# ATP10B – Phospholipid-transporting ATPase VB in Homo sapiens

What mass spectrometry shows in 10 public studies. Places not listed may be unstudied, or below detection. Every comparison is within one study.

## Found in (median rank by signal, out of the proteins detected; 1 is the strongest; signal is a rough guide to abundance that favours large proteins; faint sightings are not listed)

  LS180 cells | rank 2400 of 11000 (1 study)
  LS1034 cells | rank 2100 of 7900 (1 study)
  jejunal enteroids | rank 2600 of 6700 (1 study)
  UM-UC-3 cells | rank 2800 of 5200 (1 study)
  MDA-MB-468 cells | rank 4400 of 11000 (1 study)
  colon goblet cells | rank 3500 of 6800 (1 study)
  exocrine pancreas parenchyma | rank 3800 of 5900 (1 study)
  patient-derived tumoroids | rank 4300 of 6600 (1 study)
  colon organoids | rank 4900 of 7500 (1 study)
  HCT116 cells | rank 7400 of 11000 (1 study)
  SK-MEL-28 cells | rank 7600 of 11000 (1 study)

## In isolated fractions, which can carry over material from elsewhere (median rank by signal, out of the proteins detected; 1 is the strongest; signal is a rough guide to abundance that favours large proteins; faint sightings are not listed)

  HEK293F cells, sucrose cushion pellet | rank 410 of 2000 (1 study)

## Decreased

  human ASC/TERT1 adipose-derived mesenchymal stem cells carrying a control shRNA vector; osteogenic induction for 14 days vs growth medium (day 0), control shRNA cells: 1.7-fold (n=3)

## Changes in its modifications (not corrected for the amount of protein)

  S617 phosphorylation (O94823): human OE19 oesophageal adenocarcinoma cells; lapatinib (24 h) vs DMSO: 4.2-fold higher (n=3)